**Homo sapiens HMGB3 – High mobility group protein B3 (entries 1 to 260 of 1041)**

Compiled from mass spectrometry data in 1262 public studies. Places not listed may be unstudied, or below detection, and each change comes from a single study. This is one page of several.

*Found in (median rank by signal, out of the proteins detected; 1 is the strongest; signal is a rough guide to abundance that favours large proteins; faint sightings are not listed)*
NCI-H660 cells  rank 17 of 9500 (1 study)
neurons  rank 15 of 5800 (1 study)
double-positive cells  rank 18 of 5800 (1 study)
iPSC-derived dopaminergic neurons  rank 100 of 8800 (1 study)
chorionic villus  rank 31 of 680 (1 study)
telencephalic organoids  rank 110 of 5900 (1 study)
SEM cells  rank 130 of 8100 (1 study)
hESC-derived organoids  rank 150 of 7200 (1 study)
iPSC-derived cardiomyocyte differentiation culture  rank 120 of 4400 (1 study)
brain organoids (Homo sapiens with Oropouche virus)  rank 150 of 5200 (1 study)
neural stem cells  rank 240 of 8400 (2 studies, 170 to 310)
chronic lymphocytic leukemia cells  rank 170 of 4000 (2 studies, 96 to 240)
ventricular zone  rank 140 of 2600 (1 study)
trophectoderm-like cells  rank 260 of 8600 (1 study)
NIH:OVCAR-3 cells  rank 200 of 4900 (1 study)
HEK293 Flp-In cells  rank 260 of 8400 (1 study)
stem cell-derived cerebral organoids  rank 220 of 5600 (1 study)
cortical plate  rank 150 of 2600 (1 study)
BeWo b30 cells  rank 210 of 4000 (1 study)
Merkel cell carcinoma xenograft tumor (Homo sapiens with Mus musculus)  rank 350 of 11000 (1 study)
LPS141 cells  rank 280 of 6600 (1 study)
giant cell tumor of bone cells  rank 290 of 7000 (1 study)
germinal vesicle oocytes  rank 290 of 6000 (1 study)
frontal lobe  rank 200 of 3000 (1 study)
blastocyst  rank 290 of 5800 (1 study)
MDA-MB-436 cells  rank 150 of 1600 (1 study)
EBC-1 cells  rank 270 of 5000 (2 studies, 270 to 280)
SU-DIPGXIII cells  rank 200 of 2600 (1 study)
Ishikawa cells  rank 290 of 5400 (2 studies, 250 to 330)
induced pluripotent stem cells  rank 340 of 7000 (20 studies, middle half 190 to 670)
2-cell embryo  rank 320 of 6100 (1 study)
patient-derived glioblastoma cells  rank 260 of 4100 (1 study)
H441 cells  rank 360 of 7600 (3 studies, 340 to 670)
HMy2.C1R cells  rank 360 of 7700 (1 study)
HK-2 cells (Homo sapiens with Severe acute respiratory syndrome coronavirus 2)  rank 280 of 4300 (1 study)
OPM-2 cells  rank 390 of 8100 (1 study)
placenta  rank 180 of 1600 (3 studies, 170 to 350)
IGROV1 cells  rank 330 of 5200 (1 study)
neural progenitor cells  rank 350 of 5700 (5 studies, 45 to 450)
CD4+ CAR-T cells  rank 330 of 5100 (1 study)
OVCAR-3 cells  rank 400 of 7300 (3 studies, 260 to 730)
DAOY cells  rank 370 of 5900 (2 studies, 170 to 560)
medulloblastoma  rank 420 of 7700 (2 studies, 110 to 740)
HEK293A cells  rank 320 of 4400 (1 study)
lung adenocarcinoma cells  rank 420 of 7100 (2 studies, 140 to 710)
293T cells (Homo sapiens with Severe acute respiratory syndrome coronavirus 2)  rank 440 of 7600 (1 study)
pluripotent stem cells  rank 390 of 5600 (1 study)
Huh7 xenograft tumor (Homo sapiens with Mus musculus)  rank 340 of 4400 (1 study)
embryonic stem cells  rank 450 of 7100 (6 studies, 75 to 3700)
OVSAHO cells  rank 380 of 5000 (1 study)
SK-N-BE(2)-C cells  rank 370 of 4700 (1 study)
Flp-In T-REx 293 cells  rank 500 of 8300 (1 study)
SW480 cells  rank 450 of 6500 (9 studies, middle half 240 to 910)
HD-MB03 cells  rank 380 of 4300 (2 studies, 360 to 400)
teratoma  rank 340 of 3400 (1 study)
kidney organoids  rank 360 of 3800 (2 studies, 160 to 570)
B-ALL cells  rank 250 of 1800 (1 study)
LS180 cells  rank 630 of 11000 (1 study)
HAP1 cells  rank 520 of 7000 (12 studies, middle half 390 to 1500)
iPSC-derived neurons  rank 520 of 6800 (6 studies, 130 to 1300)
HCT-15 cells  rank 500 of 5900 (2 studies, 260 to 740)
iPS cells  rank 380 of 3400 (5 studies, 330 to 510)
SNU-387 cells  rank 540 of 6300 (2 studies, 200 to 880)
HGEK-16 gingival keratinocytes (Homo sapiens with Aggregatibacter aphrophilus with Aggregatibacter actinomycetemcomitans)  rank 390 of 3300 (1 study)
PANC-1 and stellate cell co-culture  rank 320 of 2200 (1 study)
iPSC-derived midbrain dopaminergic neurons  rank 570 of 6800 (2 studies, 150 to 990)
Panc-1 cells  rank 520 of 5600 (8 studies, middle half 280 to 720)
alveolar type 2 epithelial cells  rank 360 of 2600 (1 study)
naive B cells  rank 300 of 1800 (1 study)
pluripotent stem cell-derived neurons  rank 460 of 4100 (1 study)
lung airway cells  rank 280 of 1500 (1 study)
mobilized peripheral blood CD34+ cells  rank 680 of 8300 (1 study)
Flp-In 293 cells  rank 650 of 7700 (1 study)
HT-29 cells  rank 630 of 7100 (6 studies, 180 to 2500)
SK-N-BE(2) cells  rank 600 of 6600 (2 studies, 170 to 1000)
BxPC-3 cells  rank 430 of 3300 (3 studies, 430 to 1100)
limbal epithelial stem cells  rank 480 of 4100 (1 study)
H9 embryonic stem cells  rank 510 of 4600 (1 study)
SH-SY5Y cells  rank 640 of 7100 (15 studies, middle half 490 to 800)
SK-MEL-147 cells  rank 670 of 8000 (1 study)
iPSC-derived midbrain progenitor cells  rank 620 of 6700 (1 study)
MDA-MB-468 cells  rank 570 of 5600 (5 studies, 270 to 760)
ChiPS4 cells  rank 470 of 3900 (1 study)
prostate cancer cells  rank 710 of 8400 (2 studies, 410 to 1000)
iPSC-derived neuronal cells  rank 680 of 7600 (1 study)
HBEC3-KT cells  rank 530 of 4600 (1 study)
blood neutrophils  rank 480 of 3800 (9 studies, middle half 320 to 710)
HCC1937 cells  rank 500 of 4100 (1 study)
OMM2.5 cells  rank 460 of 3400 (1 study)
293T cells  rank 580 of 5400 (2 studies, 470 to 680)
SW1990 cells  rank 660 of 7000 (1 study)
iPSC-derived neural cells  rank 720 of 8300 (1 study)
ES-2 cells  rank 550 of 4800 (1 study)
2102Ep cells  rank 450 of 3200 (1 study)
MOLM-13 cells  rank 610 of 5800 (3 studies, 230 to 1200)
A549-ACE2 cells (Homo sapiens with Severe acute respiratory syndrome-related coronavirus)  rank 610 of 5700 (1 study)
cerebral organoids  rank 610 of 5700 (8 studies, middle half 280 to 660)
RD cells  rank 710 of 7700 (2 studies, 190 to 1200)
DU145 cells  rank 640 of 6200 (2 studies, 390 to 890)
NT2 cells  rank 640 of 6100 (2 studies, 600 to 670)
A549 cells (Homo sapiens with Influenza B virus)  rank 600 of 5300 (1 study)
decidua  rank 360 of 1900 (1 study)
LX-2 cells  rank 700 of 7300 (2 studies, 340 to 1100)
HEK293T cells  rank 570 of 4700 (50 studies, middle half 380 to 850)
HPDE cells  rank 420 of 2500 (1 study)
induced neurons  rank 640 of 5900 (5 studies, 370 to 900)
HGEK-16 gingival keratinocytes (Homo sapiens with Aggregatibacter aphrophilus)  rank 480 of 3300 (1 study)
A431 cells  rank 660 of 6200 (4 studies, 380 to 3100)
medulloblastoma tumor  rank 770 of 8300 (1 study)
leukemic stem/progenitor cells  rank 750 of 7800 (1 study)
differentiated SH-SY5Y cells  rank 310 of 1300 (1 study)
gastric cancer cell lines  rank 740 of 7500 (1 study)
SK-MEL-239 cells  rank 580 of 4700 (1 study)
HGEK-16 gingival keratinocytes  rank 480 of 3100 (1 study)
HEL cells  rank 640 of 5500 (1 study)
HCC827 cells  rank 580 of 4500 (2 studies, 500 to 660)
A549-ACE2 cells (Homo sapiens with Severe acute respiratory syndrome coronavirus 2)  rank 660 of 5700 (3 studies, 560 to 860)
CD34+ hematopoietic stem/progenitor cells  rank 750 of 7000 (1 study)
COR-L24 cells  rank 820 of 8500 (1 study)
HGEK-16 gingival keratinocytes (Homo sapiens with Aggregatibacter actinomycetemcomitans)  rank 520 of 3300 (1 study)
BEAS-2B cells  rank 450 of 2500 (3 studies, 230 to 1200)
NCI-H2030 cells  rank 680 of 5600 (2 studies, 670 to 680)
A549-ACE2 cells  rank 680 of 5700 (3 studies, 670 to 750)
SW620 cells  rank 640 of 5000 (6 studies, 200 to 1100)
microglia  rank 770 of 7200 (1 study)
BT-474 cells  rank 690 of 5800 (4 studies, 180 to 2100)
SIG-M5 cells  rank 690 of 5800 (1 study)
anterior lens capsule  rank 670 of 5500 (1 study)
osteosarcoma cells  rank 760 of 7100 (1 study)
iPSC-derived podocytes  rank 530 of 3400 (1 study)
RPMI 8226 cells  rank 640 of 4900 (1 study)
cortical neurons  rank 420 of 2200 (1 study)
A549 cells (Homo sapiens with Simian adenovirus Y25 with Severe acute respiratory syndrome coronavirus 2)  rank 730 of 6400 (1 study)
CaOV3 cells  rank 650 of 5000 (1 study)
MCF7 cells  rank 580 of 4000 (38 studies, middle half 410 to 880)
articular chondrocytes  rank 790 of 7200 (1 study)
NLF cells  rank 560 of 3600 (1 study)
A549 cells (Homo sapiens with Influenza A virus)  rank 780 of 7100 (4 studies, 680 to 1600)
A549 cells  rank 740 of 6200 (31 studies, middle half 560 to 900)
Huh7 cells (Homo sapiens with Severe acute respiratory syndrome coronavirus 2)  rank 720 of 5900 (2 studies, 600 to 850)
HUVEC  rank 750 of 6300 (6 studies, 400 to 1700)
stem cell-derived islets  rank 650 of 4700 (1 study)
glioma stem cells  rank 800 of 7000 (3 studies, 340 to 840)
LP-1 cells  rank 860 of 8100 (1 study)
KM12L4a cells  rank 720 of 5600 (1 study)
EGI-1 cells  rank 740 of 5800 (1 study)
KM12 cells  rank 720 of 5500 (2 studies, 510 to 920)
Jurkat cells  rank 730 of 5600 (19 studies, middle half 460 to 870)
H1299 cells  rank 830 of 7300 (3 studies, 610 to 2500)
MCF7 and T47D cells  rank 840 of 7400 (1 study)
A549 cells (Homo sapiens with Severe acute respiratory syndrome coronavirus 2)  rank 620 of 4100 (4 studies, 550 to 740)
JHOC-5 cells  rank 810 of 6900 (2 studies, 680 to 940)
T-ALL cells  rank 680 of 4800 (2 studies, 480 to 890)
pelvis  rank 730 of 5400 (1 study)
intracellular in epithelial cells (Pseudomonas aeruginosa with Homo sapiens)  rank 640 of 4200 (1 study)
neural stem cell spheroids  rank 510 of 2600 (1 study)
MV4-11 cells  rank 790 of 6300 (6 studies, 220 to 1700)
Huh1 cells  rank 760 of 5900 (2 studies, 260 to 1300)
prostate cancer organoids  rank 840 of 7100 (1 study)
LS174T cells  rank 690 of 4700 (2 studies, 560 to 820)
22Rv1 cells  rank 720 of 5100 (8 studies, middle half 540 to 1300)
naive pluripotent stem cells  rank 660 of 4300 (1 study)
choroid plexus organoids  rank 800 of 6300 (1 study)
OV81.2 cells  rank 860 of 7200 (1 study)
neuroblastoma cells  rank 530 of 2700 (2 studies, 120 to 940)
brainstem organoids  rank 560 of 3000 (1 study)
colon organoids  rank 880 of 7500 (1 study)
low-grade serous ovarian carcinoma cell lines  rank 760 of 5500 (1 study)
NBL-S cells  rank 640 of 3900 (1 study)
SNU-C5 cells  rank 920 of 8000 (1 study)
placental villi  rank 580 of 3200 (1 study)
T cells  rank 630 of 3700 (7 studies, 91 to 2500)
colon cancer cells  rank 800 of 6100 (1 study)
EA.hy926 cells  rank 920 of 7900 (2 studies, 770 to 1100)
SK-MEL-2 cells  rank 840 of 6600 (1 study)
brain endothelial cells  rank 960 of 8500 (1 study)
HPB-ALL cells  rank 590 of 3200 (1 study)
ACH-3P cells  rank 530 of 2600 (1 study)
pancreatic β-like cell spheroids  rank 500 of 2400 (1 study)
myotubes  rank 610 of 3500 (2 studies, 510 to 720)
WaGa cells (Homo sapiens with Merkel cell polyomavirus)  rank 670 of 4200 (1 study)
NT2-D1 cells  rank 720 of 4800 (1 study)
air-liquid interface bronchial epithelial cultures (Homo sapiens with Rhinovirus C)  rank 460 of 1900 (1 study)
LUHMES cells  rank 720 of 4700 (2 studies, 470 to 960)
HEK293 cells  rank 770 of 5500 (52 studies, middle half 410 to 950)
HSB-2 cells  rank 610 of 3300 (1 study)
PeTa cells  rank 640 of 3700 (1 study)
H460 cells  rank 730 of 4800 (2 studies, 610 to 850)
SNU-C5 cells (Homo sapiens with Escherichia coli)  rank 1000 of 9100 (1 study)
MKL-1 cells (Homo sapiens with Merkel cell polyomavirus)  rank 660 of 3900 (1 study)
KYSE-270 cells  rank 960 of 8300 (1 study)
placental villi (Homo sapiens with Zika virus)  rank 600 of 3200 (1 study)
SUP-T1 cells  rank 550 of 2700 (2 studies, 280 to 830)
3D bone model  rank 620 of 3300 (1 study)
SW480 and SW620 cells  rank 650 of 3700 (1 study)
SK-N-SH cells (Homo sapiens with Severe acute respiratory syndrome coronavirus 2)  rank 740 of 4600 (1 study)
PC-3 cells  rank 870 of 6400 (9 studies, middle half 570 to 960)
THP-1 cells  rank 740 of 4600 (18 studies, middle half 520 to 950)
endothelial colony forming cells  rank 1000 of 8300 (1 study)
MNT-1 cells  rank 840 of 5800 (2 studies, 530 to 1100)
iPSC-derived cardiac cells  rank 920 of 6800 (1 study)
T-REx-293 cells  rank 940 of 7100 (2 studies, 840 to 1000)
IMR-32 cells  rank 630 of 3200 (1 study)
mammary epithelial and breast cancer cell lines  rank 730 of 4300 (1 study)
drain fluid  rank 430 of 1500 (1 study)
ovarian tumor  rank 960 of 7300 (3 studies, 840 to 1400)
SUM159PT cells  rank 840 of 5600 (6 studies, 420 to 1900)
C-28/I2 cells  rank 700 of 3800 (1 study)
bronchial epithelial cells (Homo sapiens with Severe acute respiratory syndrome coronavirus 2)  rank 830 of 5400 (1 study)
bronchial epithelial cells (Homo sapiens with Severe acute respiratory syndrome-related coronavirus)  rank 840 of 5400 (1 study)
OECM-1 cells  rank 930 of 6700 (1 study)
metastatic pancreatic ductal adenocarcinoma tumor  rank 950 of 7000 (1 study)
keratinocytes  rank 740 of 4100 (6 studies, 410 to 1200)
MOLT-4 cells  rank 860 of 5600 (2 studies, 840 to 890)
peripheral blood leukocytes  rank 740 of 4100 (1 study)
MKN45 cells  rank 580 of 2400 (1 study)
HK-2 cells  rank 800 of 4600 (2 studies, 360 to 1200)
LNCaP-abl cells  rank 510 of 1900 (1 study)
JSQ-3 cells  rank 670 of 3300 (1 study)
CuFi-5 cells  rank 720 of 3700 (1 study)
SKOV3-IP1 cells  rank 950 of 6300 (1 study)
patient-derived tumoroids  rank 970 of 6600 (1 study)
PL-21 cells  rank 910 of 5700 (1 study)
SK-BR-3 cells  rank 900 of 5600 (3 studies, 270 to 2000)
LOUCY cells  rank 730 of 3600 (1 study)
lateral ganglionic eminence  rank 340 of 770 (1 study)
bronchial epithelial cells  rank 740 of 3700 (3 studies, 410 to 890)
OCI-AML2 cells  rank 880 of 5200 (2 studies, 780 to 980)
AMO-1 cells  rank 760 of 3900 (2 studies, 560 to 960)
colorectal adenoma  rank 880 of 5200 (2 studies, 600 to 1200)
LN-18 cells  rank 580 of 2300 (1 study)
myoblasts  rank 540 of 2000 (1 study)
hematopoietic stem cells  rank 720 of 3500 (1 study)
cortical organoids  rank 850 of 4800 (5 studies, 450 to 1200)
aortic smooth muscle cells  rank 890 of 5300 (1 study)
pancreatic cancer cell lines  rank 740 of 3500 (1 study)
lung endothelial cells  rank 1200 of 8500 (1 study)
NCI-H23 cells  rank 920 of 5400 (2 studies, 900 to 950)
HEK293T cells (Homo sapiens with Human immunodeficiency virus 2)  rank 360 of 820 (1 study)
HepG2 cells  rank 970 of 6000 (20 studies, middle half 610 to 1600)
kidney endothelial cells  rank 1200 of 8500 (1 study)
SQ20B cells  rank 720 of 3200 (1 study)
luminal progenitor cells  rank 970 of 5800 (1 study)
MDA-MB-231 cells  rank 860 of 4600 (36 studies, middle half 570 to 1200)
PEER cells  rank 740 of 3400 (1 study)
MIA PaCa-2 cells  rank 920 of 5200 (11 studies, middle half 590 to 1100)
colorectal cancer organoids  rank 1000 of 6200 (3 studies, 970 to 2600)
thymus  rank 710 of 3100 (1 study)
SW48 cells  rank 750 of 3400 (1 study)
MFM223 and MDA-MB-231 cells  rank 1100 of 6900 (1 study)
striatum  rank 380 of 840 (1 study)
CCRF-CEM cells  rank 790 of 3600 (1 study)
MD55A3 cells  rank 1100 of 7700 (1 study)
liver metastasis  rank 1100 of 7000 (1 study)
OCI-AML3 cells  rank 860 of 4300 (3 studies, 720 to 1300)
AC16 cells (Homo sapiens with Severe acute respiratory syndrome coronavirus 2)  rank 870 of 4400 (1 study)
SK-OV-3 cells  rank 770 of 3400 (6 studies, 170 to 1000)
differentiated neural progenitor cells  rank 1000 of 5900 (1 study)
BT-20 cells  rank 1000 of 6000 (2 studies, 550 to 1500)
NCI-H1650 cells  rank 770 of 3300 (1 study)